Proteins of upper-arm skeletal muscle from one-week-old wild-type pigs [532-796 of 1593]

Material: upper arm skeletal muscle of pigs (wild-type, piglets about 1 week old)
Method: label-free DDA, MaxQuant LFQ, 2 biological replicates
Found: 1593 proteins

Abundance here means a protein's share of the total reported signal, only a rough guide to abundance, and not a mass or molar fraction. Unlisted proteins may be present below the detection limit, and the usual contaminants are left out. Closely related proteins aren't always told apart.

NP_001230149.1 (lon protease homolog, mitochondrial) [71 ppm]
XP_013843758.1 (proliferation-associated protein 2G4 isoform X1) [70 ppm]
NP_999423.2 (cAMP-dependent protein kinase type II-alpha regulatory subunit) [70 ppm]
GLUD1 (Glutamate dehydrogenase 1, mitochondrial) [70 ppm]
XP_020923218.1 (unconventional myosin-Ic isoform X4) [70 ppm]
NP_001231616.1 (60S ribosomal protein L36) [69 ppm]
RPL14 (Large ribosomal subunit protein eL14) [69 ppm]
XP_020931811.1 (obg-like ATPase 1) [68 ppm]
XP_020951502.1 (adenylate kinase 2, mitochondrial isoform X2) [68 ppm]
RPL10 (Large ribosomal subunit protein uL16) [68 ppm]
XP_013833856.2 (serpin A3-5) [67 ppm]
XP_003126523.1 (Y-box-binding protein 3 isoform X1) [67 ppm]
XP_005672502.2 (NADH dehydrogenase) [67 ppm]
XP_013851951.1 (NADH dehydrogenase) [67 ppm]
XP_020948034.1 (pregnancy zone protein) [67 ppm]
XP_005671204.1 (annexin A11 isoform X2) [67 ppm]
XP_020949450.1 (alanine--tRNA ligase, cytoplasmic) [67 ppm]
XP_013834901.1 (thy-1 membrane glycoprotein isoform X1) [67 ppm]
XP_013849177.1 (protein NipSnap homolog 3A-like isoform X2) [67 ppm]
XP_020952101.1 (nexilin isoform X3) [66 ppm]
NP_001231864.1 (transaldolase) [66 ppm]
RPS20 (Small ribosomal subunit protein uS10) [65 ppm]
XP_001925115.3 (inorganic pyrophosphatase) [65 ppm]
XP_020942084.1 (major vault protein) [65 ppm]
RPS21 (Small ribosomal subunit protein eS21) [65 ppm]
XP_020924672.1 (sarcolemmal membrane-associated protein isoform X1) [65 ppm]
XP_003131314.1 (beta-2-glycoprotein 1 isoform X1) [64 ppm]
XP_003124794.2 (elongin-B) [64 ppm]
XP_005661458.2 (NADH dehydrogenase) [64 ppm]
NP_001123432.1 (reticulon-2) [64 ppm]
XP_001929666.1 (kelch-like protein 31) [64 ppm]
XP_001927992.1 (lactoylglutathione lyase) [64 ppm]
XP_003359029.4 (NADH dehydrogenase) [63 ppm]
NP_001302675.1 (carbonyl reductase) [63 ppm]
XP_001925819.3 (ubiquitin carboxyl-terminal hydrolase 5 isoform X3) [63 ppm]
NP_001041537.1 (ADP-ribosylation factor 4) [63 ppm]
XP_020927854.1 (nebulin-related-anchoring protein isoform X7) [63 ppm]
XP_020942212.1 (40S ribosomal protein S15a isoform X1) [63 ppm]
XP_020949999.1 (talin-2 isoform X6) [62 ppm]
UBE2D2 (Ubiquitin-conjugating enzyme E2 D2) [62 ppm]
XP_005663466.1 (interleukin enhancer-binding factor 2) [62 ppm]
XP_003353925.2 (mitochondrial carrier homolog 2) [62 ppm]
XP_013853732.2 (phosphorylase b kinase regulatory subunit beta isoform X2) [62 ppm]
XP_020947062.1 (sorting and assembly machinery component 50 homolog isoform X1) [62 ppm]
NP_001230406.1 (26S proteasome non-ATPase regulatory subunit 2) [62 ppm]
XP_001924364.2 (C-1-tetrahydrofolate synthase, cytoplasmic isoform X1) [62 ppm]
NP_001230725.1 (NADH dehydrogenase) [61 ppm]
XP_020956132.1 (serine/threonine-protein phosphatase 2B catalytic subunit alpha isoform isoform X4) [61 ppm]
XP_003361930.1 (NADH dehydrogenase) [61 ppm]
XP_020945342.1 (heterogeneous nuclear ribonucleoprotein Q isoform X3) [61 ppm]
XP_005660730.1 (barrier-to-autointegration factor) [61 ppm]
VAPB (Vesicle-associated membrane protein-associated protein B) [61 ppm]
XP_003483583.1 (phosphoglycerate mutase 1) [60 ppm]
XP_020921569.1 (collagen alpha-1(IV) chain) [60 ppm]
CDC42 (Cell division control protein 42 homolog) [60 ppm]
NP_001231927.1 (transcription factor BTF3) [60 ppm]
XP_020930925.1 (vigilin) [60 ppm]
XP_005656456.1 (methylmalonate-semialdehyde dehydrogenase) [59 ppm]
XP_020946138.1 (alanine aminotransferase 1 isoform X4) [59 ppm]
XP_020925076.1 (coatomer subunit gamma-1) [59 ppm]
XP_005663949.1 (prostaglandin E synthase 3 isoform X2) [59 ppm]
QDPR (Dihydropteridine reductase) [59 ppm]
XP_001928742.1 (coatomer subunit alpha isoform X2) [58 ppm]
XP_020934934.1 (dnaJ homolog subfamily B member 6 isoform X7) [58 ppm]
XP_005669292.1 (dehydrogenase/reductase SDR family member 7C isoform X2) [58 ppm]
NP_001090953.1 (cytochrome c oxidase subunit 7A2, mitochondrial) [58 ppm, seen in 1 of 2]
NP_001138373.1 (proteasome subunit alpha type-5) [58 ppm]
XP_020921568.1 (collagen alpha-2(IV) chain) [57 ppm]
XP_020938399.1 (NADH dehydrogenase) [57 ppm]
RPS26 (Small ribosomal subunit protein eS26) [57 ppm]
NP_001116568.1 (hsp90 co-chaperone Cdc37) [56 ppm]
XP_003132357.4 (succinate--CoA ligase) [56 ppm]
AKR1A1 (Aldo-keto reductase family 1 member A1) [56 ppm]
SDHC (Succinate dehydrogenase cytochrome b560 subunit, mitochondrial) [56 ppm]
XP_020936881.1 (14 kDa phosphohistidine phosphatase isoform X8) [56 ppm]
XP_005673553.1 (peroxiredoxin-4 isoform X2) [56 ppm]
TFRC (Transferrin receptor protein 1) [56 ppm]
NP_001231165.1 (SH3 domain-binding glutamic acid-rich protein) [56 ppm]
XP_003126030.2 (NADH-cytochrome b5 reductase 3-like) [55 ppm]
XP_020924272.1 (eukaryotic translation initiation factor 4 gamma 1 isoform X17) [55 ppm]
XP_003125697.1 (dermatopontin) [55 ppm]
RPS23 (Small ribosomal subunit protein uS12) [55 ppm]
TTR (Transthyretin) [55 ppm]
XP_003354038.1 (mitochondrial import inner membrane translocase subunit Tim13) [55 ppm]
NP_001172107.1 (NADH dehydrogenase) [54 ppm]
XP_020926990.1 (collagen alpha-6(VI) chain) [54 ppm]
NP_001172061.2 (leukotriene A-4 hydrolase) [54 ppm]
XP_003359993.1 (alpha-1-syntrophin) [53 ppm]
XP_020929556.1 (heterogeneous nuclear ribonucleoprotein F) [53 ppm]
NP_001192023.1 (ubiquitin-conjugating enzyme E2 variant 1) [53 ppm]
XP_013854793.2 (dnaJ homolog subfamily B member 4 isoform X1) [53 ppm]
SAR1B (Small COPII coat GTPase SAR1B) [53 ppm]
XP_020920811.1 (importin subunit alpha-4 isoform X3) [52 ppm]
XP_001928111.1 (14-3-3 protein eta) [52 ppm]
XP_020941908.1 (guanine nucleotide-binding protein G(I)/G(S)/G(T) subunit beta-2) [52 ppm]
XP_020932879.1 (dolichyl-diphosphooligosaccharide--protein glycosyltransferase subunit 2 isoform X4) [52 ppm]
XP_020940443.1 (transforming growth factor-beta-induced protein ig-h3) [52 ppm]
XP_005669190.1 (myb-binding protein 1A isoform X2) [52 ppm]
XP_003129916.2 (heat shock protein beta-2) [51 ppm]
XP_003123013.1 (proteasome subunit alpha type-1) [51 ppm]
NP_001230514.1 (ras-related C3 botulinum toxin substrate 1) [51 ppm]
RTCB (RNA-splicing ligase RtcB homolog) [51 ppm]
NP_001137400.1 (xin actin-binding repeat-containing protein 1) [51 ppm]
XP_020950674.1 (60S ribosomal protein L28 isoform X1) [50 ppm]
XP_020920163.1 (voltage-dependent L-type calcium channel subunit alpha-1S) [50 ppm]
XP_013851035.1 (RNA-binding protein FUS isoform X1) [50 ppm]
NP_001014971.1 (collagen alpha-1(V) chain precursor) [50 ppm]
NP_001161107.1 (isovaleryl-CoA dehydrogenase, mitochondrial) [50 ppm]
NP_001230581.1 (proteasome subunit alpha type-7) [50 ppm]
XP_001927300.5 (A-kinase anchor protein 12) [50 ppm]
NP_999111.1 (four and a half LIM domains protein 3) [50 ppm]
XP_001928377.1 (eukaryotic translation initiation factor 3 subunit A) [50 ppm]
PLG (Plasminogen) [50 ppm]
PHGDH (D-3-phosphoglycerate dehydrogenase) [50 ppm]
NP_001231282.1 (proteasome subunit beta type-1) [50 ppm]
XP_020924205.1 (guanine nucleotide-binding protein G(i) subunit alpha-2 isoform X1) [49 ppm]
NP_001230825.1 (glutaredoxin-3) [49 ppm]
XP_003126904.2 (lysine--tRNA ligase isoform X2) [49 ppm]
RPL35 (Large ribosomal subunit protein uL29) [48 ppm]
SPARC (SPARC) [48 ppm]
NP_001230998.1 (60S ribosomal protein L13a isoform 2) [48 ppm]
XP_020927726.1 (protein SET isoform X3) [47 ppm]
XP_003122699.2 (DNA damage-binding protein 1) [47 ppm]
NP_001231397.1 (proteasome subunit alpha type-4) [47 ppm]
XP_020939854.1 (junctional sarcoplasmic reticulum protein 1) [47 ppm]
NP_001124205.1 (adenylosuccinate lyase) [47 ppm]
XP_003134215.1 (NADH dehydrogenase) [47 ppm]
XP_020920488.1 (ras suppressor protein 1 isoform X3) [46 ppm]
XP_003359859.2 (transportin-1 isoform X2) [46 ppm]
NP_001137188.1 (dual specificity mitogen-activated protein kinase kinase 1) [46 ppm]
XP_001928729.1 (malectin) [46 ppm]
XP_001925861.1 (calcium uniporter protein, mitochondrial isoform X1) [46 ppm]
XP_020950538.1 (40S ribosomal protein S9) [46 ppm]
XP_005669508.1 (tetranectin) [45 ppm]
XP_003480823.2 (NADH dehydrogenase) [45 ppm]
S100A6 (Protein S100-A6) [45 ppm]
XP_020930257.1 (septin-2 isoform X2) [45 ppm]
XP_020924121.1 (60S ribosomal protein L15 isoform X1) [45 ppm]
NP_001230502.1 (protein FAM162A) [45 ppm]
XP_020954121.1 (chloride intracellular channel protein 1) [45 ppm]
NP_001233132.1 (ATP-dependent RNA helicase DDX3X) [45 ppm]
PPP2CA (Serine/threonine-protein phosphatase 2A catalytic subunit alpha isoform) [45 ppm]
NP_001231937.1 (26S protease regulatory subunit 7) [45 ppm]
NP_001231080.1 (26S protease regulatory subunit 4) [45 ppm]
XP_003127335.2 (sarcoplasmic reticulum histidine-rich calcium-binding protein) [45 ppm]
XP_020954784.1 (pyruvate kinase PKM isoform X8) [44 ppm]
XP_003483030.1 (eukaryotic translation initiation factor 1) [44 ppm]
XP_005667226.2 (mth938 domain-containing protein) [44 ppm]
XP_003127458.1 (NADH dehydrogenase) [44 ppm]
XP_020925095.1 (ras-related protein Rab-7a isoform X1) [44 ppm]
XP_001928782.2 (26S protease regulatory subunit 10B) [44 ppm]
XP_020926311.1 (glutamine--tRNA ligase) [44 ppm]
XP_020945146.1 (4-trimethylaminobutyraldehyde dehydrogenase isoform X2) [43 ppm]
XP_005671959.1 (xin actin-binding repeat-containing protein 2 isoform X1) [43 ppm]
XP_001926138.3 (28S ribosomal protein S31, mitochondrial) [42 ppm, seen in 1 of 2]
XP_020947093.1 (serine hydrolase-like protein 2 isoform X2) [42 ppm]
XP_020927281.1 (programmed cell death 6-interacting protein isoform X2) [42 ppm]
XP_013835339.1 (voltage-dependent L-type calcium channel subunit beta-1 isoform X4) [42 ppm]
XP_020954186.1 (muscular LMNA-interacting protein isoform X10) [42 ppm]
XP_003122917.2 (pyruvate dehydrogenase protein X component, mitochondrial) [42 ppm]
XP_020926968.1 (mitochondrial import receptor subunit TOM70) [42 ppm]
XP_020931439.1 (glycerol-3-phosphate dehydrogenase, mitochondrial isoform X3) [42 ppm]
XP_020945990.1 (kynurenine--oxoglutarate transaminase 3 isoform X4) [42 ppm]
XP_013848215.2 (laminin subunit alpha-4) [42 ppm]
XP_005662358.1 (fumarylacetoacetate hydrolase domain-containing protein 2) [41 ppm]
XP_020918614.1 (hypoxia up-regulated protein 1 isoform X7) [41 ppm]
XP_020945693.1 (ras-related protein Rap-1A isoform X1) [41 ppm]
XP_003356047.1 (protein arginine N-methyltransferase 1 isoform X2) [41 ppm]
NP_001171999.1 (ran-specific GTPase-activating protein) [41 ppm]
NP_001230377.1 (eukaryotic translation initiation factor 4H isoform 2) [41 ppm]
XP_005657832.1 (septin-7 isoform X5) [41 ppm]
XP_020944110.1 (monocarboxylate transporter 1 isoform X1) [41 ppm]
NP_001137594.1 (alpha-sarcoglycan precursor) [41 ppm]
XP_003129144.1 (septin-11 isoform X6) [41 ppm]
DCTN2 (Dynactin subunit 2) [40 ppm]
XP_020956054.1 (ecto-ADP-ribosyltransferase 3 isoform X2) [40 ppm]
XP_013854580.1 (histone-binding protein RBBP4) [40 ppm]
CAV3 (Caveolin-3) [40 ppm]
XP_003483483.2 (2-methoxy-6-polyprenyl-1,4-benzoquinol methylase, mitochondrial) [40 ppm]
XP_003359292.1 (40S ribosomal protein S24 isoform X5) [40 ppm]
XP_003357777.1 (cytoplasmic aconitate hydratase) [39 ppm]
XP_020939239.1 (trimeric intracellular cation channel type A) [39 ppm]
XP_003124094.3 (NADH dehydrogenase) [39 ppm]
XP_013841614.1 (E3 ubiquitin-protein ligase HUWE1 isoform X11) [39 ppm]
XP_020947723.1 (dynamin-1-like protein isoform X8) [39 ppm]
XP_005671982.1 (lupus La protein) [39 ppm]
XP_005660979.1 (26S protease regulatory subunit 6A isoform X2) [39 ppm]
XP_020955819.1 (thioredoxin domain-containing protein 5) [39 ppm]
XP_020949745.1 (tubulin polymerization-promoting protein family member 3) [38 ppm]
XP_020936002.1 (ribosomal protein S6 kinase alpha-3 isoform X1) [38 ppm]
XP_003354827.1 (prenylcysteine oxidase 1) [38 ppm]
XP_020924419.1 (dystroglycan) [38 ppm]
NP_001127815.1 (actin-related protein 3) [38 ppm]
XP_005660829.1 (neutral alpha-glucosidase AB isoform X3) [38 ppm]
XP_005655861.2 (programmed cell death protein 5) [38 ppm]
EIF2S3 (Eukaryotic translation initiation factor 2 subunit 3) [38 ppm]
ITIH1 (Inter-alpha-trypsin inhibitor heavy chain H1) [38 ppm]
XP_020928882.1 (CDGSH iron-sulfur domain-containing protein 1) [38 ppm]
NP_001231205.1 (thioredoxin-like protein 1) [38 ppm]
XP_020921673.1 (eukaryotic initiation factor 4A-I isoform X1) [37 ppm]
NP_001231315.1 (peptidyl-prolyl cis-trans isomerase D) [37 ppm]
PTBP1 (Polypyrimidine tract-binding protein 1) [37 ppm]
XP_020938694.1 (smoothelin-like protein 1) [37 ppm]
AHCY (Adenosylhomocysteinase) [37 ppm]
XP_020923132.1 (proteasome-associated protein ECM29 homolog isoform X4) [37 ppm]
NP_001230622.1 (heterogeneous nuclear ribonucleoproteins C1/C2 isoform 1) [37 ppm]
XP_020922632.1 (membrane primary amine oxidase) [37 ppm]
XP_020933179.1 (junctophilin-2) [37 ppm]
XP_003121981.4 (phosphoglucomutase-like protein 5) [37 ppm]
XP_020951248.1 (chloride intracellular channel protein 4) [37 ppm]
XP_020956013.1 (LETM1 and EF-hand domain-containing protein 1, mitochondrial isoform X2) [36 ppm]
XP_005657776.1 (zyxin) [36 ppm]
XP_003357957.2 (protein ADP-ribosylarginine hydrolase-like protein 1 isoform X1) [36 ppm]
XP_020930538.1 (striated muscle preferentially expressed protein kinase) [36 ppm]
XP_020927548.1 (saposin-B-Val isoform X5) [36 ppm]
XP_020937308.1 (cysteine-rich protein 2 isoform X2) [36 ppm]
COPS4 (COP9 signalosome complex subunit 4) [36 ppm]
GLRX (Glutaredoxin-1) [36 ppm, seen in 1 of 2]
XP_003357724.1 (cysteine and glycine-rich protein 1) [36 ppm]
XP_020946001.1 (N(G),N(G)-dimethylarginine dimethylaminohydrolase 1 isoform X1) [36 ppm]
XP_013850523.2 (alpha-aminoadipic semialdehyde dehydrogenase) [36 ppm]
XP_001929053.1 (putative acyl-coenzyme A thioesterase 6) [36 ppm]
XP_020921119.1 (gamma-sarcoglycan isoform X7) [36 ppm]
HMGB2 (High mobility group protein B2) [35 ppm]
XP_003483480.1 (endoplasmic reticulum resident protein 29) [35 ppm]
NP_001230874.1 (heat shock protein 75 kDa, mitochondrial) [35 ppm]
XP_001925937.3 (26S proteasome non-ATPase regulatory subunit 1) [35 ppm]
NP_001138314.1 (NADH dehydrogenase) [35 ppm]
DHRS4 (Dehydrogenase/reductase SDR family member 4) [35 ppm]
NP_001132944.1 (proteasome subunit alpha type-6) [35 ppm]
XP_020940689.1 (synaptopodin) [35 ppm]
CKB (Creatine kinase B-type) [35 ppm]
OXCT1 (Succinyl-CoA:3-ketoacid coenzyme A transferase 1, mitochondrial) [35 ppm]
PREP (Prolyl endopeptidase) [35 ppm]
XP_020923847.1 (transketolase isoform X1) [35 ppm]
NP_001230350.1 (ATP-dependent (S)-NAD(P)H-hydrate dehydratase isoform 1) [35 ppm]
XP_020950042.1 (26S protease regulatory subunit 6B) [35 ppm]
XP_013854647.1 (polyadenylate-binding protein 4 isoform X11) [35 ppm]
NP_001182263.1 (ELAV-like protein 1) [35 ppm]
XP_020927169.1 (ATP-dependent 6-phosphofructokinase, liver type) [34 ppm]
NP_999504.1 (dnaJ homolog subfamily A member 4) [34 ppm]
XP_001926000.1 (MICOS complex subunit MIC27 isoform X1) [34 ppm]
XP_003134070.2 (28S ribosomal protein S36, mitochondrial) [34 ppm]
XP_005656706.1 (prolargin) [34 ppm]
ITGB1BP2 (Integrin beta-1-binding protein 2) [34 ppm]
MT-ATP8 (ATP synthase F(0) complex subunit 8) [34 ppm]
XP_001927837.1 (annexin A7 isoform X2) [34 ppm]
XP_001927163.3 (keratocan) [34 ppm]
XP_020950448.1 (myosin-14 isoform X6) [33 ppm]
XP_003132080.1 (fatty aldehyde dehydrogenase isoform X2) [33 ppm]
TXN (Thioredoxin) [33 ppm, seen in 1 of 2]
XP_005652497.1 (serum deprivation-response protein) [33 ppm]
NP_001182307.1 (valine--tRNA ligase) [33 ppm]
NP_001231936.1 (basic leucine zipper and W2 domain-containing protein 2) [33 ppm]
XP_020922114.1 (39S ribosomal protein L12, mitochondrial isoform X2) [33 ppm]
NP_001138398.2 (proteasome subunit beta type-6) [32 ppm]
XP_003126763.1 (NADH dehydrogenase) [32 ppm]
XP_020944848.1 (junctophilin-1) [32 ppm]
PSMC5 (26S proteasome regulatory subunit 8) [32 ppm]
XP_020940680.1 (calcium/calmodulin-dependent protein kinase type II subunit alpha isoform X9) [32 ppm]
XP_020930861.1 (mitogen-activated protein kinase kinase kinase MLT isoform X2) [32 ppm]
XP_013854105.1 (reticulocalbin-3) [32 ppm]
XP_020945963.1 (ubiquinone biosynthesis O-methyltransferase, mitochondrial isoform X2) [32 ppm]
XP_001928912.1 (alpha-centractin) [32 ppm]
XP_020930354.1 (collagen alpha-2(V) chain isoform X1) [32 ppm]